TMEM127 (Transmembrane protein 127), Homo sapiens [O75204]

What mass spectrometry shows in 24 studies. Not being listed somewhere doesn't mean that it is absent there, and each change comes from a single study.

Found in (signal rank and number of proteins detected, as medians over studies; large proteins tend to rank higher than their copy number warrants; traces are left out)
- IMR-90 cells  #1000 of 7500 (1 study)
- SW1463 cells  #3800 of 8600 (1 study)
- Ewing sarcoma cells  #3700 of 7300 (1 study)
- PANC-1 cells  #4100 of 8600 (1 study)
- COR-L24 cells  #4100 of 8500 (1 study)
- blastocyst  #3500 of 5800 (1 study)
- proximal tubular epithelial cells  #3700 of 6400 (1 study)
- MIA PaCa-2 cells  #5600 of 8600 (1 study)
- Huh7 cells  #6700 of 11000 (1 study)

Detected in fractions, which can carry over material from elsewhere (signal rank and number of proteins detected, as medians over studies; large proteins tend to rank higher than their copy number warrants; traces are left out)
- NB-EBC1 cells, plasma membrane  #430 of 5000 (1 study)
- NBL-S cells, plasma membrane  #820 of 4800 (1 study)
- NLF cells, plasma membrane  #1100 of 4300 (1 study)
- neuroblastoma xenograft, plasma membrane  #1200 of 4400 (1 study)
- NGP cells, plasma membrane  #1600 of 5500 (1 study)

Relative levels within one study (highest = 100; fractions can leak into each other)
- COG-LL-317 cells 100, COG-LL-355h cells 60, COG-LL-394h cells 56, MOLT-13 cells 54, down to SEM cells 21
- COR-L24 cells 100, KYSE-270 cells 4
- CAL-33 cells 100, SK-N-AS cells 60, Jurkat cells 45, HEK293T cells 32

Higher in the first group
- 1% O2 vs 20% O2 for 7 days — primary human coronary artery endothelial cells cultured for 7 days — quantified only in 1% O2 (n=5)
- rosiglitazone vs solvent control — adipocytes differentiated in culture from stromal vascular fraction cells of human subcutaneous adipose tissue — 2.1x (n=7)
- WEHI-092 (10 µM, 6 h) vs DMSO — human DLD-1 colorectal cancer cells — 1.7x (n=5)
- WEHI-092 (6 h) vs DMSO — human DLD-1 colorectal adenocarcinoma cells — 1.7x (n=5)
- 1 mM FAC vs untreated — human Huh7 hepatoma cells — 1.7x (n=4)
- 10 mM FAC vs untreated — human Huh7 hepatoma cells — 3.1x (n=4)
- 1 mM FAC with copper vs untreated — human Huh7 hepatoma cells — 1.9x (n=4)
- 10 mM FAC with copper vs untreated — human Huh7 hepatoma cells — 3.3x (n=4)
- PLXNB2 siRNA knockdown vs control siRNA, both as clusters — human MDA-MB-231 breast cancer cells — 2.4x (n=3)
- palbociclib (7 days) vs DMSO, in serum-containing medium — human MDA-MB-231 breast cancer cells — 2.3x (n=2)
- palbociclib (7 days) vs DMSO, serum-free medium for the last 24 h — human MDA-MB-231 breast cancer cells — 1.5x (n=3)
- IFN-γ (48 h) vs no IFN-γ, both with PTP4A1 siRNA — human NCI-H1944 lung adenocarcinoma cells — 1.9x (n=3)
- EZH2 inhibitor vs DMSO — human OCI-Ly18 diffuse large B cell lymphoma cells — 2.3x (n=4)
- DOT1L inhibitor plus EZH2 inhibitor vs DMSO — human OCI-Ly18 diffuse large B cell lymphoma cells — 3.2x (n=4)
- DOT1L inhibitor plus EZH2 inhibitor vs DMSO — human OCI-Ly8 diffuse large B cell lymphoma cells — 1.5x (n=4)
- 10 µM TBBPA vs DMSO (4 days) — in vitro differentiated human SGBS adipocytes — 2.2x (n=4)
- 10 µM TCBPA vs DMSO (4 days) — in vitro differentiated human SGBS adipocytes — 2.3x (n=4)
- 10 µM TBBPA vs DMSO (8 days) — in vitro differentiated human SGBS adipocytes — 3.9x (n=4)
- 10 µM TCBPA vs DMSO (8 days) — in vitro differentiated human SGBS adipocytes — 2.4x (n=4)
- chloroquine vs untreated — small extracellular vesicles from human triple-negative breast cancer cells — 2x (n=3)
- chloroquine vs untreated, both in MAP1LC3B knockout — small extracellular vesicles from human triple-negative breast cancer cells — 1.7x (n=2)

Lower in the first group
- Inflachromene (5 days) vs untreated — proliferative early-passage human IMR90 lung fibroblasts — 1.7x (n=3)
- erdafitinib-resistant vs parental — human JMSU1 bladder cancer cells — 1.8x (n=3)

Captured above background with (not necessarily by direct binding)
- anti-PD-L1 proximity biotinylation pull-down vs IgG1 isotype control — streptavidin pull-downs of surface proximity-biotinylated proteins from human BLM melanoma cells — 3x (n=3)

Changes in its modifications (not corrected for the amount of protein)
- K25 ubiquitylation (GlyGly on lysine) (O75204): atrial fibrillation vs sinus rhythm — left atrial appendage tissue of patients undergoing cardiac valve surgery — 1.7x higher (n=3)